Title: Moesin/ezrin/radixin homolog 1 (erm-1) in Caenorhabditis elegans

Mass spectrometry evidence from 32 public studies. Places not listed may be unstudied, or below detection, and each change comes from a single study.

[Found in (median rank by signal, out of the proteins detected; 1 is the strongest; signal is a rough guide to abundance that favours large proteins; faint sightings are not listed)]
- intestine  rank 99 of 2100 (1 study)
- young adult  rank 120 of 3000 (4 studies, 100 to 620)
- whole animal  rank 290 of 4700 (4 studies, 230 to 380)
- whole organism  rank 340 of 3800 (7 studies, 220 to 690)
- gonad  rank 360 of 2500 (1 study)
- whole body (Caenorhabditis elegans with Salmonella enterica)  rank 140 of 320 (1 study)
- whole body  rank 360 of 1800 (9 studies, middle half 300 to 470)
- whole worm  rank 350 of 1400 (1 study)
- adult worm  rank 430 of 2100 (1 study)
- L4 larva  rank 420 of 1700 (1 study)
- larva  rank 660 of 3300 (1 study)
- embryo  rank 500 of 1900 (1 study)
- dauer larva  rank 680 of 3100 (1 study)

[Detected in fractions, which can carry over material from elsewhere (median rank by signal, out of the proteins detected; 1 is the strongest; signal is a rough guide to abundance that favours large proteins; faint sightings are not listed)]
- whole-animal lysate, soluble fraction  rank 340 of 4000 (1 study)
- whole animal, insoluble fraction  rank 390 of 3900 (1 study)
- whole animal, polysomes  rank 740 of 2900 (1 study)

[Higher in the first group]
- soluble fraction of lysate from non-synchronized hsp-17 deletion Caenorhabditis elegans heated at 37 °C; added Sip1 vs no added chaperone: 1.7-fold (n=4)
- insoluble fraction of lysate from non-synchronized hsp-17 deletion Caenorhabditis elegans heated at 37 °C; added Hsp16.2 vs no added chaperone: 2.6-fold (n=4)

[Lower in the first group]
- whole adult C. elegans worms; day 15 vs day 1 of adulthood, wild type: 1.6-fold (n=4)

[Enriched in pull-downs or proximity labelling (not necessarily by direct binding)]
- streptavidin pull-downs from L4-stage Caenorhabditis elegans worms grown on OP50 with biotin at 25 C; MSTR-1::TurboID pull-down vs wild-type N2 (no TurboID): 2.3-fold (n=3)

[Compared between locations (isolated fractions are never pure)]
- Caenorhabditis elegans; gonad vs intestine, single-worm tissue: 5.5-fold lower (n=6)
- Caenorhabditis elegans; gonad vs intestine, tissue pooled from five worms: 7.8-fold lower (n=4)
- Caenorhabditis elegans; gonad vs intestine: 15-fold lower (n=3)